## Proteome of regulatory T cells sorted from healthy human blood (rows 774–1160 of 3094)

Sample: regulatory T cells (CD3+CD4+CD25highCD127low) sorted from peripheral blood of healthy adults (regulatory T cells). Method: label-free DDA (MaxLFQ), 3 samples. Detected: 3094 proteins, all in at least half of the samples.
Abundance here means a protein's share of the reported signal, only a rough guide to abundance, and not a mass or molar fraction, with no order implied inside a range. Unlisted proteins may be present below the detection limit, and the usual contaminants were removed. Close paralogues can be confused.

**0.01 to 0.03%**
- AAK1, AP2-associated protein kinase 1
- AARS1, Alanine--tRNA ligase, cytoplasmic
- ABCE1, ATP-binding cassette sub-family E member 1
- ABCF1, ATP-binding cassette sub-family F member 1
- ACADM, Medium-chain specific acyl-CoA dehydrogenase, mitochondrial
- ACTL6A, Actin-like protein 6A
- ADD3, Gamma-adducin
- AGL, Glycogen debranching enzyme
- AHSA1, Activator of 90 kDa heat shock protein ATPase homolog 1
- AIMP1, Aminoacyl tRNA synthase complex-interacting multifunctional protein 1
- AKR7A2, Aflatoxin B1 aldehyde reductase member 2
- ALDH16A1, Aldehyde dehydrogenase family 16 member A1
- ANKRD44, Serine/threonine-protein phosphatase 6 regulatory ankyrin repeat subunit B
- ANXA4, Annexin A4
- APEH, Acylamino-acid-releasing enzyme
- APMAP, Adipocyte plasma membrane-associated protein
- ARCN1, Coatomer subunit delta
- ARHGEF18, Rho guanine nucleotide exchange factor 18
- ARHGEF6, Rho guanine nucleotide exchange factor 6
- ARPC5L, Actin-related protein 2/3 complex subunit 5-like protein
- ATM, Serine-protein kinase ATM
- ATP1B3, Sodium/potassium-transporting ATPase subunit beta-3
- ATP5MF, ATP synthase F(0) complex subunit f, mitochondrial
- ATP6V1A, V-type proton ATPase catalytic subunit A
- ATP6V1B2, V-type proton ATPase subunit B, brain isoform
- BAX, Apoptosis regulator BAX
- BAZ1B, Tyrosine-protein kinase BAZ1B
- BCL11B, B-cell lymphoma/leukemia 11B
- BOLA2, BolA-like protein 2
- BTF3, Transcription factor BTF3
- BUB3, Mitotic checkpoint protein BUB3
- C1QBP, Complement component 1 Q subcomponent-binding protein, mitochondrial
- CAD, Multifunctional protein CAD
- CASP1, Caspase-1
- CAT, Catalase
- CCAR1, Cell division cycle and apoptosis regulator protein 1
- CD247, T-cell surface glycoprotein CD3 zeta chain
- CD3E, T-cell surface glycoprotein CD3 epsilon chain
- CDKN1B, Cyclin-dependent kinase inhibitor 1B
- CHTOP, Chromatin target of PRMT1 protein
- CMAS, N-acylneuraminate cytidylyltransferase
- CMPK1, UMP-CMP kinase
- COPB2, Coatomer subunit beta'
- COPS2, COP9 signalosome complex subunit 2
- COPS4, COP9 signalosome complex subunit 4
- COPZ1, Coatomer subunit zeta-1
- COX6C, Cytochrome c oxidase subunit 6C
- COX7A2, Cytochrome c oxidase subunit 7A2, mitochondrial
- CPSF6, Cleavage and polyadenylation specificity factor subunit 6
- CREB1, Cyclic AMP-responsive element-binding protein 1
- CRIP2, Cysteine-rich protein 2
- CRKL, Crk-like protein
- CSTF2, Cleavage stimulation factor subunit 2
- CTBP1, C-terminal-binding protein 1
- CYB5B, Cytochrome b5 type B
- DCK, Deoxycytidine kinase
- DCPS, m7GpppX diphosphatase
- DCTN1, Dynactin subunit 1
- DCTN2, Dynactin subunit 2
- DCXR, L-xylulose reductase
- DDRGK1, DDRGK domain-containing protein 1
- DDX19B, ATP-dependent RNA helicase DDX19B
- DDX21, Nucleolar RNA helicase 2
- DDX42, ATP-dependent RNA helicase DDX42
- DKC1, H/ACA ribonucleoprotein complex subunit DKC1
- DNAJB1, DnaJ homolog subfamily B member 1
- DOCK10, Dedicator of cytokinesis protein 10
- DOCK11, Dedicator of cytokinesis protein 11
- DYNLL2, Dynein light chain 2, cytoplasmic
- EDC4, Enhancer of mRNA-decapping protein 4
- EFHD2, EF-hand domain-containing protein D2
- EIF1, Eukaryotic translation initiation factor 1
- EIF3G, Eukaryotic translation initiation factor 3 subunit G
- EIF3H, Eukaryotic translation initiation factor 3 subunit H
- EIF3M, Eukaryotic translation initiation factor 3 subunit M
- EIF4B, Eukaryotic translation initiation factor 4B
- EIF4G1, Eukaryotic translation initiation factor 4 gamma 1
- EIF6, Eukaryotic translation initiation factor 6
- EML3, Echinoderm microtubule-associated protein-like 3
- ERAP2, Endoplasmic reticulum aminopeptidase 2
- ESYT2, Extended synaptotagmin-2
- ETHE1, Persulfide dioxygenase ETHE1, mitochondrial
- FABP5, Fatty acid-binding protein 5
- FAM120A, Constitutive coactivator of PPAR-gamma-like protein 1
- FAM98B, Protein FAM98B
- FARSA, Phenylalanine--tRNA ligase alpha subunit
- FAU, Ubiquitin-like FUBI-ribosomal protein eS30 fusion protein
- FEN1, Flap endonuclease 1
- FKBP4, Peptidyl-prolyl cis-trans isomerase FKBP4
- FKBP5, Peptidyl-prolyl cis-trans isomerase FKBP5
- G3BP1, Ras GTPase-activating protein-binding protein 1
- GBP5, Guanylate-binding protein 5
- GLIPR2, Golgi-associated plant pathogenesis-related protein 1
- GLO1, Lactoylglutathione lyase
- GLS, Glutaminase kidney isoform, mitochondrial
- GLYR1, Cytokine-like nuclear factor N-PAC
- GMPS, GMP synthase [glutamine-hydrolyzing]
- GNB2, Guanine nucleotide-binding protein G(I)/G(S)/G(T) subunit beta-2
- GOT1, Aspartate aminotransferase, cytoplasmic
- GPD1L, Glycerol-3-phosphate dehydrogenase 1-like protein
- GRHPR, Glyoxylate reductase/hydroxypyruvate reductase
- GSPT1, Eukaryotic peptide chain release factor GTP-binding subunit ERF3A
- GSS, Glutathione synthetase
- GSTM2, Glutathione S-transferase Mu 2
- GTF2I, General transcription factor II-I
- HDAC1, Histone deacetylase 1
- HEBP2, Heme-binding protein 2
- HMGN4, High mobility group nucleosome-binding domain-containing protein 4
- HNRNPH2, Heterogeneous nuclear ribonucleoprotein H2
- HSPH1, Heat shock protein 105 kDa
- HUWE1, E3 ubiquitin-protein ligase HUWE1
- HYOU1, Hypoxia up-regulated protein 1
- IARS1, Isoleucine--tRNA ligase, cytoplasmic
- ICAM3, Intercellular adhesion molecule 3
- IDH3B, Isocitrate dehydrogenase [NAD] subunit beta, mitochondrial
- IGHG1/IGHG3, Immunoglobulin heavy constant gamma 1
- IMPA1, Inositol monophosphatase 1
- IMPDH2, Inosine-5'-monophosphate dehydrogenase 2
- ISG20, Interferon-stimulated gene 20 kDa protein
- IST1, IST1 homolog
- KIF2A, Kinesin-like protein KIF2A
- KIF5B, Kinesin-1 heavy chain
- LAP3, Cytosol aminopeptidase
- LIMD2, LIM domain-containing protein 2
- LMAN2, Vesicular integral-membrane protein VIP36
- LONP1, Lon protease homolog, mitochondrial
- LPXN, Leupaxin
- LRRC47, Leucine-rich repeat-containing protein 47
- LSM2, U6 snRNA-associated Sm-like protein LSm2
- LSM3, U6 snRNA-associated Sm-like protein LSm3
- LSM4, U6 snRNA-associated Sm-like protein LSm4
- LSM8, U6 snRNA-associated Sm-like protein LSm8
- LUC7L2, Putative RNA-binding protein Luc7-like 2
- LYPLA2, Acyl-protein thioesterase 2
- MAGOH, Protein mago nashi homolog
- MAP2K2, Dual specificity mitogen-activated protein kinase kinase 2
- MAP4K1, Mitogen-activated protein kinase kinase kinase kinase 1
- MARS1, Methionine--tRNA ligase, cytoplasmic
- MOGS, Mannosyl-oligosaccharide glucosidase
- MPI, Mannose-6-phosphate isomerase
- MTCH2, Mitochondrial carrier homolog 2
- MTDH, Protein LYRIC
- NACA, Nascent polypeptide-associated complex subunit alpha, muscle-specific form
- NAGK, N-acetyl-D-glucosamine kinase
- NAMPT, Nicotinamide phosphoribosyltransferase
- NAPA, Alpha-soluble NSF attachment protein
- NARS1, Asparagine--tRNA ligase, cytoplasmic
- NAT10, RNA cytidine acetyltransferase
- NDUFA10, NADH dehydrogenase [ubiquinone] 1 alpha subcomplex subunit 10, mitochondrial
- NDUFA9, NADH dehydrogenase [ubiquinone] 1 alpha subcomplex subunit 9, mitochondrial
- NDUFS3, NADH dehydrogenase [ubiquinone] iron-sulfur protein 3, mitochondrial
- NDUFV1, NADH dehydrogenase [ubiquinone] flavoprotein 1, mitochondrial
- NECAP2, Adaptin ear-binding coat-associated protein 2
- NEK9, Serine/threonine-protein kinase Nek9
- NMT1, Glycylpeptide N-tetradecanoyltransferase 1
- NSF, Vesicle-fusing ATPase
- NSFL1C, NSFL1 cofactor p47
- NSUN2, RNA cytosine C(5)-methyltransferase NSUN2
- NUCKS1, Nuclear ubiquitous casein and cyclin-dependent kinase substrate 1
- NUDT5, ADP-sugar pyrophosphatase
- NUP214, Nuclear pore complex protein Nup214
- NUP50, Nuclear pore complex protein Nup50
- NUP93, Nuclear pore complex protein Nup93
- OLA1, Obg-like ATPase 1
- OPTN, Optineurin
- PACS1, Phosphofurin acidic cluster sorting protein 1
- PAFAH1B1, Platelet-activating factor acetylhydrolase IB subunit beta
- PAXX, Protein PAXX
- PCNA, Proliferating cell nuclear antigen
- PDAP1, 28 kDa heat- and acid-stable phosphoprotein
- PDCD6, Programmed cell death protein 6
- PDHA1, Pyruvate dehydrogenase E1 component subunit alpha, somatic form, mitochondrial
- PDS5B, Sister chromatid cohesion protein PDS5 homolog B
- PDXK, Pyridoxal kinase
- PEPD, Xaa-Pro dipeptidase
- PGD, 6-phosphogluconate dehydrogenase, decarboxylating
- PGM1, Phosphoglucomutase-1
- PIK3CD, Phosphatidylinositol 4,5-bisphosphate 3-kinase catalytic subunit delta isoform
- PIK3R1, Phosphatidylinositol 3-kinase regulatory subunit alpha
- PITPNB, Phosphatidylinositol transfer protein beta isoform
- PITRM1, Presequence protease, mitochondrial
- PKN1, Serine/threonine-protein kinase N1
- PLIN3, Perilipin-3
- PLPBP, Pyridoxal phosphate homeostasis protein
- POLR2B, DNA-directed RNA polymerase II subunit RPB2
- PPP6R1, Serine/threonine-protein phosphatase 6 regulatory subunit 1
- PREP, Prolyl endopeptidase
- PRKAR2A, cAMP-dependent protein kinase type II-alpha regulatory subunit
- PRKCB, Protein kinase C beta type
- PRPF31, U4/U6 small nuclear ribonucleoprotein Prp31
- PRPF40A, Pre-mRNA-processing factor 40 homolog A
- PRPF6, Pre-mRNA-processing factor 6
- PSMB10, Proteasome subunit beta type-10
- PSMB2, Proteasome subunit beta type-2
- PSMC1, 26S proteasome regulatory subunit 4
- PSMD12, 26S proteasome non-ATPase regulatory subunit 12
- PSMD4, 26S proteasome non-ATPase regulatory subunit 4
- PSMD6, 26S proteasome non-ATPase regulatory subunit 6
- PSMD7, 26S proteasome non-ATPase regulatory subunit 7
- PTGES3, Prostaglandin E synthase 3
- PTPA, Serine/threonine-protein phosphatase 2A activator
- PURA, Transcriptional activator protein Pur-alpha
- PXN, Paxillin
- PYM1, Partner of Y14 and mago
- QARS1, Glutamine--tRNA ligase
- RAB14, Ras-related protein Rab-14
- RAB8A, Ras-related protein Rab-8A
- RAC1/RAC3, Ras-related C3 botulinum toxin substrate 1
- RAD21, Double-strand-break repair protein rad21 homolog
- RAD50, DNA repair protein RAD50
- RANBP3, Ran-binding protein 3
- RANGAP1, Ran GTPase-activating protein 1
- RARS1, Arginine--tRNA ligase, cytoplasmic
- RASGRP2, RAS guanyl-releasing protein 2
- RAVER1, Ribonucleoprotein PTB-binding 1
- RBM25, RNA-binding protein 25
- RBM8A, RNA-binding protein 8A
- RCC1, Regulator of chromosome condensation
- RIPOR2, Rho family-interacting cell polarization regulator 2
- RNASET2, Ribonuclease T2
- RNPEP, Aminopeptidase B
- RNPS1, RNA-binding protein with serine-rich domain 1
- RO60, RNA-binding protein RO60
- ROCK2, Rho-associated protein kinase 2
- RPA3, Replication protein A 14 kDa subunit
- RPL35A, Large ribosomal subunit protein eL33
- RPS15, Small ribosomal subunit protein uS19
- RPS23, Small ribosomal subunit protein uS12
- RPS26/RPS26P11, Small ribosomal subunit protein eS26
- RSL1D1, Ribosomal L1 domain-containing protein 1
- RTCA, RNA 3'-terminal phosphate cyclase
- SAE1, SUMO-activating enzyme subunit 1
- SAR1A, Small COPII coat GTPase SAR1A
- SART1, U4/U6.U5 tri-snRNP-associated protein 1
- SDHB, Succinate dehydrogenase [ubiquinone] iron-sulfur subunit, mitochondrial
- SEC22B, Vesicle-trafficking protein SEC22b
- SEC31A, Protein transport protein Sec31A
- SEPHS1, Selenide, water dikinase 1
- SF3A2, Splicing factor 3A subunit 2
- SF3A3, Splicing factor 3A subunit 3
- SGSH, N-sulphoglucosamine sulphohydrolase
- SLC25A12, Electrogenic aspartate/glutamate antiporter SLC25A12, mitochondrial
- SLC25A5, ADP/ATP translocase 2
- SMAP, Small acidic protein
- SMARCA2, SWI/SNF-related matrix-associated actin-dependent regulator of chromatin subfamily A member 2
- SMARCC2, SWI/SNF complex subunit SMARCC2
- SNRPA1, U2 small nuclear ribonucleoprotein A'
- SNRPB2, U2 small nuclear ribonucleoprotein B''
- SNRPE, Small nuclear ribonucleoprotein E
- SNW1, SNW domain-containing protein 1
- SNX2, Sorting nexin-2
- SNX6, Sorting nexin-6
- SRI, Sorcin
- SRP54, Signal recognition particle subunit SRP54
- SRP68, Signal recognition particle subunit SRP68
- SRRM2, Serine/arginine repetitive matrix protein 2
- SRRT, Serrate RNA effector molecule homolog
- ST13/ST13P5/ST13P4, Hsc70-interacting protein
- STAT3, Signal transducer and activator of transcription 3
- STIM1, Stromal interaction molecule 1
- STK26, Serine/threonine-protein kinase 26
- STK38, Serine/threonine-protein kinase 38
- SUCLG1, Succinate--CoA ligase [ADP/GDP-forming] subunit alpha, mitochondrial
- SUPT5H, Transcription elongation factor SPT5
- SYNE1, Nesprin-1
- TAF15, TATA-binding protein-associated factor 2N
- TAP2, Antigen peptide transporter 2
- TARS1, Threonine--tRNA ligase 1, cytoplasmic
- TBC1D10C, Carabin
- TBCB, Tubulin-folding cofactor B
- TCERG1, Transcription elongation regulator 1
- TCOF1, Treacle protein
- TECR, Very-long-chain enoyl-CoA reductase
- TKFC, Triokinase/FMN cyclase
- TMED10, Transmembrane emp24 domain-containing protein 10
- TMX1, Thioredoxin-related transmembrane protein 1
- TPD52L2, Tumor protein D54
- TPM2, Tropomyosin beta chain
- TRBC2/TRBC1, T cell receptor beta constant 2
- TSN, Translin
- TSNAX, Translin-associated protein X
- TSPO, Translocator protein
- TXNL1, Thioredoxin-like protein 1
- TXNRD1, Thioredoxin reductase 1, cytoplasmic
- TYMP, Thymidine phosphorylase
- U2AF1/U2AF1L4, Splicing factor U2AF 35 kDa subunit
- U2SURP, U2 snRNP-associated SURP motif-containing protein
- UBA6, Ubiquitin-like modifier-activating enzyme 6
- UBE2V2, Ubiquitin-conjugating enzyme E2 variant 2
- UBLCP1, Ubiquitin-like domain-containing CTD phosphatase 1
- UBQLN1, Ubiquilin-1
- UBR4, E3 ubiquitin-protein ligase UBR4
- UPF1, Regulator of nonsense transcripts 1
- UQCRB, Cytochrome b-c1 complex subunit 7
- UQCRFS1/UQCRFS1P1, Cytochrome b-c1 complex subunit Rieske, mitochondrial
- UQCRH, Cytochrome b-c1 complex subunit 6, mitochondrial
- USO1, General vesicular transport factor p115
- USP9X, Ubiquitin carboxyl-terminal hydrolase 9X
- VAPA, Vesicle-associated membrane protein-associated protein A
- VPS35, Vacuolar protein sorting-associated protein 35
- WARS1, Tryptophan--tRNA ligase, cytoplasmic
- YWHAG, 14-3-3 protein gamma
- ZC3HAV1, Zinc finger CCCH-type antiviral protein 1
- ZNF207, BUB3-interacting and GLEBS motif-containing protein ZNF207
- ZNF512, Zinc finger protein 512

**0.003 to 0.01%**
- ABHD10, Palmitoyl-protein thioesterase ABHD10, mitochondrial
- ACADS, Short-chain specific acyl-CoA dehydrogenase, mitochondrial
- ADSS2, Adenylosuccinate synthetase isozyme 2
- AP2A2, AP-2 complex subunit alpha-2
- ARHGAP30, Rho GTPase-activating protein 30
- ATP2B4, Plasma membrane calcium-transporting ATPase 4
- BCLAF1, Bcl-2-associated transcription factor 1
- BLVRA, Biliverdin reductase A
- CARMIL2, Capping protein, Arp2/3 and myosin-I linker protein 2
- CARS1, Cysteine--tRNA ligase, cytoplasmic
- CD2AP, CD2-associated protein
- CSNK2A1/CSNK2A3, Casein kinase II subunit alpha
- DYNC1LI1, Cytoplasmic dynein 1 light intermediate chain 1
- ECHDC1, Ethylmalonyl-CoA decarboxylase
- EIF2S2, Eukaryotic translation initiation factor 2 subunit 2
- EML2, Echinoderm microtubule-associated protein-like 2
- ENSA, Alpha-endosulfine
- EXOSC8, Exosome complex component RRP43
- FASN, Fatty acid synthase
- FDPS, Farnesyl pyrophosphate synthase
- GATAD2B, Transcriptional repressor p66-beta
- GMIP, GEM-interacting protein
- GRK2, Beta-adrenergic receptor kinase 1
- H1-0, Histone H1.0
- IK, Protein Red
- IKZF1, DNA-binding protein Ikaros
- ITGB1, Integrin beta-1
- LHPP, Phospholysine phosphohistidine inorganic pyrophosphate phosphatase
- LSM6, U6 snRNA-associated Sm-like protein LSm6
- MACF1, Microtubule-actin cross-linking factor 1, isoforms 1/2/3/4/5
- MBNL1/MBNL2, Muscleblind-like protein 1
- MRPL12, Large ribosomal subunit protein bL12m
- MTAP, S-methyl-5'-thioadenosine phosphorylase
- NBEAL2, Neurobeachin-like protein 2
- NCKAP1L, Nck-associated protein 1-like
- NEDD8, Ubiquitin-like protein NEDD8
- NFKB2, Nuclear factor NF-kappa-B p100 subunit
- NIPSNAP1, Protein NipSnap homolog 1
- NUP153, Nuclear pore complex protein Nup153
- NUP155, Nuclear pore complex protein Nup155
- OSBPL8, Oxysterol-binding protein-related protein 8
- PABPN1, Polyadenylate-binding protein 2
- PCK2, Phosphoenolpyruvate carboxykinase [GTP], mitochondrial
- PDCD10, Programmed cell death protein 10
- PITHD1, PITH domain-containing protein 1
- POLDIP3, Polymerase delta-interacting protein 3
- PPP6C, Serine/threonine-protein phosphatase 6 catalytic subunit
- PRKACB, cAMP-dependent protein kinase catalytic subunit beta
- PSMD14, 26S proteasome non-ATPase regulatory subunit 14
- PSMF1, Proteasome inhibitor PI31 subunit
- PTBP3, Polypyrimidine tract-binding protein 3
- PYCARD, Apoptosis-associated speck-like protein containing a CARD
- PYHIN1, Pyrin and HIN domain-containing protein 1
- RAB6A, Ras-related protein Rab-6A
- RAB8B, Ras-related protein Rab-8B
- RAP1A, Ras-related protein Rap-1A
- RBM4, RNA-binding protein 4
- RPL39P5/RPL39, Putative ribosomal protein eL39-like 5
- SBF1, Myotubularin-related protein 5
- SCFD1, Sec1 family domain-containing protein 1
- SEC13, Protein SEC13 homolog
- SKAP1, Src kinase-associated phosphoprotein 1
- SMU1, WD40 repeat-containing protein SMU1
- SNRNP40, U5 small nuclear ribonucleoprotein 40 kDa protein
- SPN, Leukosialin
- STAM, Signal transducing adapter molecule 1
- STING1, Stimulator of interferon genes protein
- STRN, Striatin
- SUCLA2, Succinate--CoA ligase [ADP-forming] subunit beta, mitochondrial
- TERF2IP, Telomeric repeat-binding factor 2-interacting protein 1
- TIA1, Cytotoxic granule associated RNA binding protein TIA1
- TMED9, Transmembrane emp24 domain-containing protein 9
- TMX4, Thioredoxin-related transmembrane protein 4
- TNFAIP8, Tumor necrosis factor alpha-induced protein 8
- TNPO1, Transportin-1
- TTLL12, Tubulin--tyrosine ligase-like protein 12
- UFD1, Ubiquitin recognition factor in ER-associated degradation protein 1
- UNC13D, Protein unc-13 homolog D
- VAV1, Proto-oncogene vav
- WASF2, Actin-binding protein WASF2
- WDR82, WD repeat-containing protein 82
- ZC3H4, Zinc finger CCCH domain-containing protein 4